**Positive-mode lipids of 6-month-old wild-type male mouse liver (Alb-Cre controls) (1 to 163 of 326)**

Pieces of liver from 6-month-old male mice carrying albumin-Cre but an intact Sart1 gene were extracted with MTBE and analysed by reversed-phase LC-MS in positive ion mode. These animals are the controls for mice whose hepatocytes lack SART1, a spliceosome assembly factor, which develop fatty liver and later liver tumours. Positive mode mainly captures neutral lipids such as triacylglycerols and cholesteryl esters, plus sphingomyelins, lysophosphatidylcholines and acylcarnitines.

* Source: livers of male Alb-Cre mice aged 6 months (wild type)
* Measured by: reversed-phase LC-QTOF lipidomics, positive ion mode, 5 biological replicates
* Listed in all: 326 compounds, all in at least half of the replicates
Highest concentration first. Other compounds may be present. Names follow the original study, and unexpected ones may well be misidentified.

| Rank | Compound |
| --- | --- |
| 1 | TG 16:0_18:1_18:2 |
| 2 | TG 16:1_18:1_18:2 |
| 3 | TG 16:0_18:1_18:1 |
| 4 | TG 18:1_18:2_18:2 |
| 5 | TG 18:1_18:1_18:2 |
| 6 | TG 16:0_18:2_18:3 |
| 7 | TG 16:0_16:1_18:1 |
| 8 | TG 16:0_16:1_18:2 |
| 9 | CE 18:1 |
| 10 | TG 16:0_18:1_20:2 |
| 11 | TG 18:1_18:2_18:3 |
| 12 | CE 20:4 |
| 13 | TG 16:0_18:2_20:4 |
| 14 | CE 22:6 |
| 15 | TG 16:0_18:2_22:6 |
| 16 | CE 20:5 |
| 17 | TG 16:0_16:0_18:1 |
| 18 | TG 16:0_18:2_22:5 |
| 19 | TG 18:1_18:1_20:4 |
| 20 | TG 16:0_18:1_20:4 |
| 21 | TG 16:1_16:1_18:2 |
| 22 | TG 16:1_18:1_22:5 |
| 23 | CE 18:2 |
| 24 | TG 16:0_18:1_20:1 |
| 25 | TG 18:2_18:2_18:3 |
| 26 | SM 40:1;O2 |
| 27 | TG 56:8 |
| 28 | SM 42:2;O2 |
| 29 | TG 16:0_18:2_20:5 |
| 30 | TG 18:1_18:2_20:1 |
| 31 | LPC 18:0 |
| 32 | TG 18:1_18:2_22:6 |
| 33 | LPC 16:0 |
| 34 | TG 14:0_16:1_18:1 |
| 35 | TG 16:1_18:2_22:6 |
| 36 | TG 18:1_18:1_20:1 |
| 37 | TG 18:1_18:2_20:2 |
| 38 | TG 18:2_18:2_20:5 |
| 39 | TG 16:0_18:0_18:1 |
| 40 | TG 14:0_16:0_18:1 |
| 41 | CAR 16:0;O |
| 42 | TG 18:2_18:2_22:6 |
| 43 | SM 42:1;O2 |
| 44 | TG 18:1_18:1_22:6 |
| 45 | CAR 22:2 |
| 46 | CAR 16:1;O |
| 47 | TG 16:1_17:1_18:1 |
| 48 | SM 34:1;O2 |
| 49 | CAR 18:0;O |
| 50 | DG 18:1_18:2 |
| 51 | DG 16:1_18:1 |
| 52 | TG 14:0_16:1_18:2 |
| 53 | TG 17:1_18:1_18:2 |
| 54 | TG 17:1_18:1_18:1 |
| 55 | SM 44:4;O2 |
| 56 | CAR 20:3 |
| 57 | LPC 18:1 |
| 58 | TG 16:0_17:1_18:1 |
| 59 | CAR 22:6 |
| 60 | TG 16:1_16:1_18:3 |
| 61 | CAR 20:2 |
| 62 | LPC 18:2 |
| 63 | LPC 20:4 |
| 64 | TG 14:0_18:2_22:6 |
| 65 | TG 16:0_18:1_22:1 |
| 66 | TG 16:0_16:0_22:6 |
| 67 | TG 18:1_18:1_22:4 |
| 68 | TG 18:2_18:3_22:6 |
| 69 | CAR 18:3 |
| 70 | SM 41:1;O2 |
| 71 | CAR 16:2 |
| 72 | CAR 8:0 |
| 73 | TG 16:0_18:1_20:0 |
| 74 | TG 16:1_17:1_18:2 |
| 75 | TG 17:0_18:1_18:1 |
| 76 | DG 18:2_18:2 |
| 77 | CAR 14:1;O |
| 78 | DG 16:0_18:1 |
| 79 | TG 17:1_18:2_18:2 |
| 80 | TG 16:0_20:4_22:6 |
| 81 | CAR 14:2 |
| 82 | CAR 10:0 |
| 83 | CE 15:1 |
| 84 | CAR 19:1 |
| 85 | LPC 22:6 |
| 86 | DG 18:1_18:1 |
| 87 | TG 18:1_20:1_20:3 |
| 88 | CE 17:0 |
| 89 | SM 42:3;O2 |
| 90 | SM 38:1;O2 |
| 91 | TG 18:1_18:2_22:1 |
| 92 | CAR 12:1 |
| 93 | CAR 12:0;O |
| 94 | SM 43:4;O2 |
| 95 | TG 16:1_18:3_22:6 |
| 96 | CAR 6:0 |
| 97 | TG 18:1_20:1_20:1 |
| 98 | CAR 12:0 |
| 99 | CAR 12:0;O2 or CAR 14:0;O |
| 100 | TG 16:0_16:1_17:1 |
| 101 | TG 18:1_20:4_22:6 |
| 102 | TG 14:0_18:2_20:5 |
| 103 | TG 14:0_16:0_18:0 |
| 104 | TG 14:0_16:0_16:1 |
| 105 | SM 40:2;O2 |
| 106 | SM 36:1;O2 |
| 107 | TG 17:1_18:1_20:1 |
| 108 | TG 60:9 |
| 109 | DG 16:1_18:2 |
| 110 | SM 39:1;O2 |
| 111 | TG 56:10 |
| 112 | CAR 20:5 |
| 113 | TG 17:1_18:1_20:2 |
| 114 | CAR 5:0;O |
| 115 | TG 18:1_20:3_22:4 |
| 116 | CAR 10:2 |
| 117 | TG 14:1_16:0_16:1 |
| 118 | SM 41:2;O2 |
| 119 | TG 18:1_20:2_22:6 |
| 120 | DG 16:0_22:6 |
| 121 | TG 14:0_18:2_18:4 |
| 122 | TG 16:0_17:0_18:1 |
| 123 | TG 14:1_16:1_18:2 |
| 124 | TG 18:2_18:2_20:2;O3 |
| 125 | TG 16:0_16:0_18:0 |
| 126 | TG 16:0_22:6_22:6 |
| 127 | DG 18:0_20:4 |
| 128 | CAR 18:1 |
| 129 | TG 17:1_18:2_20:2 |
| 130 | DG 16:0_20:4 |
| 131 | TG 15:0_16:0_18:1 |
| 132 | TG 16:0_22:4_22:6 |
| 133 | TG 16:0_18:1_22:0 |
| 134 | LPC 16:1 |
| 135 | TG 15:0_16:1_18:2 |
| 136 | TG 16:0_18:1_24:1 |
| 137 | TG 16:0_20:5_22:6 |
| 138 | CAR 16:0 |
| 139 | TG 12:0_16:1_18:2 |
| 140 | TG 10:0_16:0_18:2 |
| 141 | SM 36:4;O2 |
| 142 | TG 18:1_20:1_22:6 |
| 143 | CAR 18:0 |
| 144 | DG 18:1_20:4 |
| 145 | TG 18:2_22:6_22:6 |
| 146 | TG 17:1_18:2_18:3 |
| 147 | TG 17:0_18:1_20:1 |
| 148 | TG 17:1_18:1_20:4 |
| 149 | TG 14:0_16:1_22:6 |
| 150 | TG 16:1_22:6_22:6 |
| 151 | TG 18:1_20:1_22:4 |
| 152 | TG 14:0_16:0_22:6 |
| 153 | TG 16:0_18:0_18:0 |
| 154 | SM 33:1;O2 |
| 155 | CAR 18:2 |
| 156 | TG 17:1_18:2_20:4 |
| 157 | TG 16:1_17:2_18:2 |
| 158 | TG 14:0_18:3_22:6 |
| 159 | DG 18:1_22:6 |
| 160 | TG 15:0_18:1_22:6 |
| 161 | TG O-18:0_16:0_18:2 |
| 162 | SM 37:1;O2 |
| 163 | TG 14:0_16:0_16:0 |

Triacylglycerols built from palmitate, oleate and linoleate lead the list, as expected for liver lipid droplets, and cholesteryl oleate is the leading cholesteryl ester.